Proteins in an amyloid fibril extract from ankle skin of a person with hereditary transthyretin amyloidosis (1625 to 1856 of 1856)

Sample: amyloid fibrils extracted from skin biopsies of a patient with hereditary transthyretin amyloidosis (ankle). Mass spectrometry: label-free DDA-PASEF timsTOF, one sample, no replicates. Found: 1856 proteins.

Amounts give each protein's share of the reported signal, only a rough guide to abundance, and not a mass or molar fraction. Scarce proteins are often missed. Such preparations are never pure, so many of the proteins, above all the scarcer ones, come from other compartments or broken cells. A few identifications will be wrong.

1625. Interleukin-17D (IL17D) — 13 ppm, known location: secreted
1626. Eukaryotic translation initiation factor 3 subunit D (EIF3D) — 13 ppm, known location: cytoplasm
1627. Glucosamine-6-phosphate deaminase 2 (GNPDA2) — 13 ppm, known location: cytoplasm
1628. HLA class II histocompatibility antigen, DM beta chain (HLA-DMB) — 13 ppm, known location: late endosome membrane and lysosome
1629. Cysteine-rich secretory protein LCCL domain-containing 2 (CRISPLD2) — 13 ppm, known location: secreted
1630. Nectin-1 (NECTIN1) — 13 ppm, known location: cell membrane and cell junction
1631. Protein MEMO1 (MEMO1) — 13 ppm
1632. Protein scribble homolog (SCRIB) — 13 ppm, known location: cell membrane and cell junction
1633. Tropomyosin 1 (Alpha), isoform CRA_f (TPM1) — 13 ppm
1634. Probable ATP-dependent RNA helicase DDX5 (DDX5) — 13 ppm, known location: nucleus and nucleolus
1635. Reticulocalbin-2 (RCN2) — 13 ppm, known location: endoplasmic reticulum
1636. Ras-related protein Rap-2b (RAP2B) — 13 ppm, known location: recycling endosome membrane
1637. Acetyl-CoA acetyltransferase, cytosolic (ACAT2) — 13 ppm, known location: cytoplasm and cytosol
1638. Nucleosome assembly protein 1-like 4 (NAP1L4) — 13 ppm, known location: nucleus and cytoplasm
1639. Ubiquinone biosynthesis monooxygenase COQ6, mitochondrial (COQ6) — 13 ppm, known location: mitochondrion and Golgi
1640. Alpha-1-antichymotrypsin (SERPINA3) — 13 ppm, known location: secreted
1641. BPI fold-containing family A member 1 (BPIFA1) — 13 ppm, known location: secreted
1642. Cell cycle and apoptosis regulator protein 2 (CCAR2) — 13 ppm, known location: nucleus and cytoplasm
1643. Eukaryotic translation initiation factor 2 subunit 1 (EIF2S1) — 13 ppm, known location: cytoplasm and stress granule
1644. V-type proton ATPase subunit d 1 (ATP6V0D1) — 13 ppm, known location: membrane and lysosome
1645. DAZ-associated protein 1 (DAZAP1) — 13 ppm, known location: cytoplasm and nucleus
1646. ER membrane protein complex subunit 10 (EMC10) — 13 ppm, known location: endoplasmic reticulum and secreted
1647. Complement C1q tumor necrosis factor-related protein 7 (C1QTNF7) — 12 ppm, known location: secreted
1648. Ubiquitin-ribosomal protein eL40 fusion protein (UBA52) — 12 ppm, known location: cytoplasm and nucleus
1649. Acetyl-CoA acetyltransferase, mitochondrial (ACAT1) — 12 ppm
1650. Protein OS-9 (OS9) — 12 ppm, known location: endoplasmic reticulum
1651. Grancalcin (GCA) — 12 ppm, known location: cytoplasm and cytoplasmic granule membrane
1652. Nucleosome assembly protein 1-like 1 (NAP1L1) — 12 ppm, known location: nucleus and melanosome
1653. Di-N-acetylchitobiase (CTBS) — 12 ppm, known location: lysosome
1654. Epoxide hydrolase 3 (EPHX3) — 12 ppm, known location: microsome membrane
1655. NADH dehydrogenase [ubiquinone] 1 alpha subcomplex subunit 2 (NDUFA2) — 12 ppm, known location: mitochondrion
1656. Immunoglobulin heavy constant alpha 2 (IGHA2) — 12 ppm
1657. GTP:AMP phosphotransferase AK3, mitochondrial (AK3) — 12 ppm, known location: mitochondrion
1658. Coagulation factor XIII A chain (F13A1) — 12 ppm, known location: cytoplasm and secreted
1659. Diacylglycerol kinase alpha (DGKA) — 12 ppm, known location: cytoplasm and cytosol
1660. Cystatin-SA (CST2) — 12 ppm, known location: secreted
1661. 2-hydroxyacyl-CoA lyase 2 (ILVBL) — 12 ppm, known location: endoplasmic reticulum
1662. Signal recognition particle 9 kDa protein (SRP9) — 12 ppm, known location: cytoplasm
1663. ADP-ribosylation factor 3 (ARF3) — 12 ppm
1664. Brain acid soluble protein 1 (BASP1) — 12 ppm, known location: cell membrane and cell projection
1665. StAR-related lipid transfer protein 5 (STARD5) — 12 ppm
1666. V-set and immunoglobulin domain-containing protein 10-like (VSIG10L) — 12 ppm, known location: membrane
1667. Cartilage-associated protein (CRTAP) — 12 ppm, known location: secreted and extracellular space
1668. MYG1 exonuclease (MYG1) — 12 ppm, known location: nucleus and nucleoplasm
1669. Dolichyldiphosphatase 1 (DOLPP1) — 12 ppm, known location: endoplasmic reticulum
1670. Proto-oncogene tyrosine-protein kinase Src (SRC) — 12 ppm, known location: cell membrane and mitochondrion
1671. Mucin-5B (MUC5B) — 12 ppm, known location: secreted
1672. Protein CutA (CUTA) — 12 ppm
1673. Rho-related GTP-binding protein RhoC (RHOC) — 12 ppm, known location: cell membrane and cleavage furrow
1674. Heterogeneous nuclear ribonucleoprotein R (HNRNPR) — 11 ppm, known location: nucleus and microsome
1675. Prolyl endopeptidase (PREP) — 11 ppm, known location: cytoplasm
1676. Vacuolar protein sorting-associated protein 29 (VPS29) — 11 ppm, known location: cytoplasm and membrane
1677. Large ribosomal subunit protein uL1m (MRPL1) — 11 ppm, known location: mitochondrion
1678. Late cornified envelope protein 2D (LCE2D) — 11 ppm
1679. Ras-related GTP-binding protein C (RRAGC) — 11 ppm, known location: cytoplasm and nucleus
1680. DUF3456 domain-containing protein (F8W031) — 11 ppm
1681. Retinol dehydrogenase 11 (RDH11) — 11 ppm, known location: endoplasmic reticulum
1682. POTE ankyrin domain family member E (POTEE) — 11 ppm
1683. Proline-rich protein 4 (PRR4) — 11 ppm, known location: secreted
1684. Eukaryotic peptide chain release factor subunit 1 (ETF1) — 11 ppm, known location: cytoplasm
1685. E3 ubiquitin-protein ligase UBR4 (UBR4) — 11 ppm, known location: cytoplasm and cytoskeleton
1686. Phosphatidylinositol 4-kinase alpha (PI4KA) — 11 ppm, known location: cytoplasm and cell membrane
1687. Eukaryotic initiation factor 4A-III (EIF4A3) — 11 ppm, known location: nucleus and cytoplasm
1688. L-lactate dehydrogenase B chain (LDHB) — 11 ppm, known location: cytoplasm and mitochondrion
1689. Band 3 anion transport protein (SLC4A1) — 11 ppm, known location: cell membrane and basolateral cell membrane
1690. Rho-related GTP-binding protein RhoB (RHOB) — 11 ppm, known location: late endosome membrane and cell membrane
1691. Protein RCC2 (RCC2) — 11 ppm, known location: nucleus and nucleolus
1692. Twinfilin-1 (TWF1) — 11 ppm, known location: cytoplasm and cytoskeleton
1693. SPRY domain-containing protein 4 (SPRYD4) — 11 ppm
1694. MICOS complex subunit MIC25 (CHCHD6) — 11 ppm, known location: mitochondrion
1695. Keratin, type II cytoskeletal 79 (KRT79) — 11 ppm
1696. Secreted phosphoprotein 24 (SPP2) — 11 ppm, known location: secreted
1697. NIF3-like protein 1 (NIF3L1) — 11 ppm, known location: cytoplasm and nucleus
1698. Nuclear transport factor 2 (NUTF2) — 11 ppm, known location: cytoplasm and cytosol
1699. High mobility group protein B2 (HMGB2) — 11 ppm, known location: nucleus and chromosome
1700. Guanine nucleotide-binding protein G(q) subunit alpha (GNAQ) — 10 ppm, known location: cell membrane and Golgi
1701. BPI fold-containing family B member 1 (BPIFB1) — 10 ppm, known location: secreted
1702. Adenosine 5'-monophosphoramidase HINT1 (HINT1) — 10 ppm, known location: cytoplasm and nucleus
1703. Ferritin heavy chain (FTH1) — 10 ppm, known location: cytoplasm and lysosome
1704. Delta(14)-sterol reductase TM7SF2 (TM7SF2) — 10 ppm, known location: microsome membrane and endoplasmic reticulum
1705. Endophilin-A2 (SH3GL1) — 10 ppm, known location: cytoplasm and early endosome membrane
1706. Ferric-chelate reductase 1 (FRRS1) — 10 ppm, known location: membrane
1707. Histone H3-7 (H3-7) — 10 ppm, known location: nucleus and chromosome
1708. E3 ubiquitin/ISG15 ligase TRIM25 (TRIM25) — 10 ppm, known location: cytoplasm and stress granule
1709. Kunitz-type protease inhibitor 1 (SPINT1) — 10 ppm, known location: secreted and cytoplasm
1710. Pre-mRNA-processing-splicing factor 8 (PRPF8) — 10 ppm, known location: nucleus
1711. Collagen alpha-1(IV) chain (COL4A1) — 10 ppm, known location: secreted and extracellular space
1712. Golgi integral membrane protein 4 (GOLIM4) — 10 ppm, known location: Golgi and endosome membrane
1713. Serine--tRNA ligase, mitochondrial (SARS2) — 10 ppm, known location: mitochondrion
1714. Immunoglobulin lambda variable 3-21 (IGLV3-21) — 10 ppm, known location: secreted and cell membrane
1715. Coatomer subunit gamma-1 (COPG1) — 10 ppm, known location: cytoplasm and Golgi
1716. Septin-8 (SEPTIN8) — 10 ppm, known location: cytoplasm and cytoskeleton
1717. Amyloid-beta precursor protein (APP) — 9.9 ppm, known location: cell membrane and membrane
1718. Vitamin D-binding protein (GC) — 9.8 ppm, known location: secreted
1719. Septin-9 (SEPTIN9) — 9.8 ppm, known location: cytoplasm and cytoskeleton
1720. Ras-related protein Rab-12 (RAB12) — 9.8 ppm, known location: recycling endosome membrane and lysosome
1721. Protein BRICK1 (BRK1) — 9.8 ppm, known location: cytoplasm and cytoskeleton
1722. PDZ and LIM domain protein 1 (PDLIM1) — 9.7 ppm, known location: cytoplasm and cytoskeleton
1723. Collagen alpha-1(XII) chain (COL12A1) — 9.6 ppm, known location: secreted and extracellular space
1724. Bcl-2-like protein 13 (BCL2L13) — 9.6 ppm, known location: mitochondrion and nucleus
1725. Myelin proteolipid protein (PLP1) — 9.6 ppm, known location: cell membrane and myelin membrane
1726. ATP-binding cassette sub-family B member 6 (ABCB6) — 9.5 ppm, known location: cell membrane and mitochondrion
1727. Statherin (STATH) — 9.5 ppm, known location: secreted
1728. Slit homolog 2 protein (SLIT2) — 9.5 ppm, known location: secreted
1729. Keratin, type I cytoskeletal 24 (KRT24) — 9.5 ppm
1730. Mitochondrial intermembrane space import and assembly protein 40 (CHCHD4) — 9.5 ppm, known location: mitochondrion
1731. Prolargin (PRELP) — 9.4 ppm, known location: secreted and extracellular space
1732. Dynamin-1-like protein (DNM1L) — 9.4 ppm, known location: cytoplasm and cytosol
1733. Olfactomedin-like protein 1 (OLFML1) — 9.4 ppm, known location: secreted
1734. [Pyruvate dehydrogenase (acetyl-transferring)] kinase isozyme 3, mitochondrial (PDK3) — 9.4 ppm, known location: mitochondrion
1735. Immunoglobulin heavy variable 3/OR16-9 (non-functional) (IGHV3OR16-9) — 9.3 ppm
1736. Vasodilator-stimulated phosphoprotein (VASP) — 9.3 ppm, known location: cytoplasm and cytoskeleton
1737. Antithrombin-III (SERPINC1) — 9.2 ppm, known location: secreted and extracellular space
1738. Gremlin-2 (GREM2) — 9.2 ppm, known location: secreted
1739. Inactive rhomboid protein 2 (RHBDF2) — 9.1 ppm, known location: endoplasmic reticulum and cell membrane
1740. Microtubule-actin cross-linking factor 1, isoforms 1/2/3/4/5 (MACF1) — 9 ppm, known location: cytoplasm and cytoskeleton
1741. Heparin cofactor 2 (SERPIND1) — 9 ppm
1742. Phosphatidylinositol-glycan-specific phospholipase D (GPLD1) — 8.9 ppm, known location: secreted
1743. RNA-binding protein FUS (FUS) — 8.7 ppm, known location: nucleus
1744. Carbonyl reductase [NADPH] 3 (CBR3) — 8.6 ppm, known location: cytoplasm
1745. SUMO-conjugating enzyme UBC9 (UBE2I) — 8.6 ppm, known location: nucleus and cytoplasm
1746. DnaJ homolog subfamily C member 10 (DNAJC10) — 8.6 ppm, known location: endoplasmic reticulum
1747. Lamina-associated polypeptide 2, isoforms beta/gamma (TMPO) — 8.5 ppm, known location: nucleus and cytoplasm
1748. Spliceosome RNA helicase DDX39B (DDX39B) — 8.5 ppm, known location: nucleus and cytoplasm
1749. MTOR-associated protein MEAK7 (MEAK7) — 8.5 ppm, known location: membrane and cytoplasm
1750. CD2-associated protein (CD2AP) — 8.4 ppm, known location: cytoplasm and cytoskeleton
1751. Glutamine synthetase (GLUL) — 8.3 ppm, known location: cytoplasm and cytosol
1752. Chitinase domain-containing protein 1 (CHID1) — 8.2 ppm, known location: secreted and lysosome
1753. Dynein light chain roadblock-type 1 (DYNLRB1) — 8.1 ppm, known location: cytoplasm and cytoskeleton
1754. Heterogeneous nuclear ribonucleoprotein H (HNRNPH1) — 8 ppm, known location: nucleus and nucleoplasm
1755. Mammalian ependymin-related protein 1 (EPDR1) — 8 ppm, known location: lysosome and secreted
1756. All-trans-retinol dehydrogenase [NAD(+)] ADH1B (ADH1B) — 8 ppm, known location: cytoplasm
1757. Carbonic anhydrase 1 (CA1) — 8 ppm, known location: cytoplasm
1758. Heme oxygenase 1 (HMOX1) — 7.9 ppm, known location: endoplasmic reticulum
1759. Immunoglobulin superfamily member 8 (IGSF8) — 7.9 ppm, known location: cell membrane
1760. Ferritin light chain (FTL) — 7.9 ppm, known location: cytoplasmic vesicle and autophagosome
1761. Proteasome adapter and scaffold protein ECM29 (ECPAS) — 7.9 ppm, known location: endoplasmic reticulum and endosome
1762. Protein S100-P (S100P) — 7.9 ppm, known location: nucleus and cytoplasm
1763. Iron-sulfur clusters transporter ABCB7, mitochondrial (ABCB7) — 7.7 ppm, known location: mitochondrion
1764. Apolipoprotein C-III (APOC3) — 7.7 ppm, known location: secreted
1765. GPI ethanolamine phosphate transferase 1 (PIGN) — 7.7 ppm, known location: endoplasmic reticulum
1766. Mitochondrial dicarboxylate carrier (SLC25A10) — 7.6 ppm, known location: mitochondrion
1767. Myosin-11 (MYH11) — 7.6 ppm, known location: melanosome
1768. CCN family member 1 (CCN1) — 7.5 ppm, known location: secreted
1769. NSFL1 cofactor p47 (NSFL1C) — 7.4 ppm, known location: nucleus and Golgi
1770. Cell adhesion molecule CEACAM5 (CEACAM5) — 7.3 ppm, known location: cell membrane and apical cell membrane
1771. Glycogen phosphorylase, liver form (PYGL) — 7.3 ppm, known location: cytoplasm and cytosol
1772. Transportin-1 (TNPO1) — 7.3 ppm, known location: cytoplasm and nucleus
1773. Nucleoside diphosphate kinase A (NME1) — 7.2 ppm, known location: cytoplasm and nucleus
1774. 26S proteasome regulatory subunit 8 (PSMC5) — 7.1 ppm, known location: cytoplasm and nucleus
1775. Alpha-aminoadipic semialdehyde synthase, mitochondrial (AASS) — 7.1 ppm, known location: mitochondrion
1776. Dolichyl pyrophosphate Man9GlcNAc2 alpha-1,3-glucosyltransferase (ALG6) — 7.1 ppm, known location: endoplasmic reticulum
1777. Scavenger receptor cysteine-rich domain-containing protein DMBT1 (DMBT1) — 7.1 ppm, known location: secreted
1778. Golgi-resident adenosine 3',5'-bisphosphate 3'-phosphatase (BPNT2) — 7.1 ppm, known location: Golgi
1779. Leucine--tRNA ligase, cytoplasmic (LARS1) — 7 ppm, known location: cytoplasm
1780. GDP-L-fucose synthase (GFUS) — 7 ppm
1781. Complement C1q tumor necrosis factor-related protein 5 (C1QTNF5) — 6.9 ppm, known location: secreted
1782. Heme-binding protein 2 (HEBP2) — 6.9 ppm, known location: cytoplasm and mitochondrion
1783. Protein SCO2 homolog, mitochondrial (SCO2) — 6.8 ppm, known location: mitochondrion
1784. Vacuolar protein sorting-associated protein VTA1 homolog (VTA1) — 6.7 ppm, known location: cytoplasm and endosome membrane
1785. Pyruvate dehydrogenase protein X component, mitochondrial (PDHX) — 6.6 ppm, known location: mitochondrion
1786. 26S proteasome non-ATPase regulatory subunit 8 (PSMD8) — 6.6 ppm
1787. Basic salivary proline-rich protein 4 (PRB4) — 6.6 ppm, known location: secreted
1788. Immunoglobulin heavy variable 4-4 (IGHV4-4) — 6.6 ppm, known location: secreted and cell membrane
1789. Immunoglobulin kappa variable 3-20 (IGKV3-20) — 6.6 ppm, known location: secreted and cell membrane
1790. Vesicle-associated membrane protein 2 (VAMP2) — 6.5 ppm, known location: cytoplasmic vesicle and secretory vesicle
1791. 11-beta-hydroxysteroid dehydrogenase 1 (HSD11B1) — 6.4 ppm, known location: endoplasmic reticulum
1792. AP-1 complex subunit gamma-1 (AP1G1) — 6.3 ppm, known location: Golgi and cytoplasmic vesicle
1793. UMP-CMP kinase (CMPK1) — 6.2 ppm, known location: nucleus and cytoplasm
1794. 26S proteasome non-ATPase regulatory subunit 7 (PSMD7) — 6.2 ppm
1795. ATP-dependent RNA helicase A (DHX9) — 6.2 ppm, known location: nucleus and nucleoplasm
1796. Peptidyl-prolyl cis-trans isomerase FKBP1A (FKBP1A) — 6.2 ppm, known location: cytoplasm and cytosol
1797. Transcriptional activator protein Pur-alpha (PURA) — 6.2 ppm, known location: nucleus
1798. Macrophage mannose receptor 1 (MRC1) — 6 ppm, known location: endosome membrane and cell membrane
1799. Glia-derived nexin (SERPINE2) — 6 ppm, known location: secreted and extracellular space
1800. Plasminogen (PLG) — 6 ppm, known location: secreted
1801. Large ribosomal subunit protein bL28m (MRPL28) — 6 ppm, known location: mitochondrion
1802. Dickkopf-related protein 2 (DKK2) — 5.9 ppm, known location: secreted
1803. Alanine aminotransferase 2 (GPT2) — 5.9 ppm
1804. SRA stem-loop-interacting RNA-binding protein, mitochondrial (SLIRP) — 5.8 ppm, known location: mitochondrion and nucleus
1805. Calcium/calmodulin-dependent protein kinase type II subunit delta (CAMK2D) — 5.8 ppm, known location: cell membrane and sarcolemma
1806. Proline dehydrogenase 1, mitochondrial (PRODH) — 5.7 ppm, known location: mitochondrion
1807. Chloride intracellular channel protein 3 (CLIC3) — 5.7 ppm, known location: nucleus and membrane
1808. Y-box-binding protein 1 (YBX1) — 5.7 ppm, known location: cytoplasm and nucleus
1809. Carnitine O-palmitoyltransferase 1, liver isoform (CPT1A) — 5.6 ppm, known location: mitochondrion
1810. Protein NDRG2 (NDRG2) — 5.6 ppm, known location: cytoplasm and perinuclear region
1811. Podocalyxin (PODXL) — 5.6 ppm, known location: apical cell membrane and cell projection
1812. Plasmalemma vesicle-associated protein (PLVAP) — 5.5 ppm, known location: cell membrane and membrane
1813. Eosinophil peroxidase (EPX) — 5.5 ppm, known location: cytoplasmic granule
1814. Protein lifeguard 3 (TMBIM1) — 5.5 ppm, known location: membrane and lysosome
1815. Beta-enolase (ENO3) — 5.5 ppm, known location: cytoplasm
1816. cAMP-dependent protein kinase type II-alpha regulatory subunit (PRKAR2A) — 5.5 ppm, known location: cytoplasm and cell membrane
1817. SERPINE1 mRNA-binding protein 1 (SERBP1) — 5.3 ppm, known location: cytoplasm and nucleus
1818. Aldo-keto reductase family 1 member B10 (AKR1B10) — 5.3 ppm, known location: lysosome and secreted
1819. Dol-P-Man:Man(7)GlcNAc(2)-PP-Dol alpha-1,6-mannosyltransferase (ALG12) — 5.2 ppm, known location: endoplasmic reticulum
1820. Astrocytic phosphoprotein PEA-15 (PEA15) — 5.1 ppm, known location: cytoplasm
1821. Protein transport protein Sec61 subunit beta (SEC61B) — 4.9 ppm, known location: endoplasmic reticulum
1822. Coronin-1B (CORO1B) — 4.9 ppm, known location: cytoplasm and cytoskeleton
1823. Small ribosomal subunit protein bS1m (MRPS28) — 4.8 ppm, known location: mitochondrion
1824. Heparanase (HPSE) — 4.8 ppm, known location: lysosome and secreted
1825. Inositol 1,4,5-trisphosphate-gated calcium channel ITPR2 (ITPR2) — 4.8 ppm, known location: endoplasmic reticulum and cytoplasmic vesicle
1826. Obg-like ATPase 1 (OLA1) — 4.8 ppm, known location: cytoplasm and nucleus
1827. ATP-dependent 6-phosphofructokinase, muscle type (PFKM) — 4.7 ppm, known location: cytoplasm
1828. Eukaryotic translation initiation factor 3 subunit H (EIF3H) — 4.6 ppm, known location: cytoplasm
1829. Adhesion G-protein coupled receptor G6 (ADGRG6) — 4.5 ppm, known location: cell membrane
1830. Inter-alpha-trypsin inhibitor heavy chain H4 (ITIH4) — 4.4 ppm, known location: secreted
1831. Threonine--tRNA ligase 1, cytoplasmic (TARS1) — 4.3 ppm, known location: cytoplasm
1832. Vesicle-associated membrane protein 8 (VAMP8) — 4.3 ppm, known location: lysosome and early endosome membrane
1833. Large ribosomal subunit protein uL16 (RPL10) — 4.3 ppm, known location: cytoplasm
1834. Cathepsin K (CTSK) — 4.3 ppm, known location: lysosome and secreted
1835. CCHC-type zinc finger nucleic acid binding protein (CNBP) — 4.3 ppm, known location: nucleus and cytoplasm
1836. Laminin subunit beta-2 (LAMB2) — 4.2 ppm, known location: secreted and extracellular space
1837. PI-PLC X domain-containing protein 1 (PLCXD1) — 4.2 ppm, known location: cytoplasm
1838. Twinfilin-2 (TWF2) — 4 ppm, known location: cytoplasm and cytoskeleton
1839. Ribose-phosphate pyrophosphokinase 2 (PRPS2) — 4 ppm
1840. Protein CLN8 (CLN8) — 3.9 ppm, known location: endoplasmic reticulum
1841. Na(+)/H(+) exchange regulatory cofactor NHE-RF1 (NHERF1) — 3.8 ppm, known location: cytoplasm and apical cell membrane
1842. Apolipoprotein C-II (APOC2) — 3.7 ppm, known location: secreted
1843. Patatin-like phospholipase domain-containing protein 4 (PNPLA4) — 3.7 ppm, known location: mitochondrion
1844. Protein HTATIP2 (HTATIP2) — 3.5 ppm, known location: cytoplasm
1845. NHS-like protein 3 (NHSL3) — 3.3 ppm
1846. Sorting nexin-1 (SNX1) — 3.3 ppm, known location: endosome membrane and Golgi
1847. Receptor-type tyrosine-protein phosphatase F (PTPRF) — 3.3 ppm, known location: membrane
1848. Lymphocyte-specific protein 1 (LSP1) — 3.1 ppm, known location: cell membrane
1849. Septin-6 (SEPTIN6) — 3 ppm, known location: cytoplasm and cytoskeleton
1850. Epithelial cell adhesion molecule (EPCAM) — 3 ppm, known location: lateral cell membrane and cell junction
1851. COMM domain-containing protein 4 (COMMD4) — 2.7 ppm, known location: cytoplasm and nucleus
1852. Cornulin (CRNN) — 2.7 ppm, known location: cytoplasm
1853. Sialin (SLC17A5) — 2 ppm, known location: basolateral cell membrane and cytoplasmic vesicle
1854. Rabankyrin-5 (ANKFY1) — 1.8 ppm, known location: cytoplasm and endosome membrane
1855. Syntenin-2 (SDCBP2) — 1.7 ppm, known location: cytoplasm and nucleus
1856. Proteasome activator complex subunit 2 (PSME2) — 1.5 ppm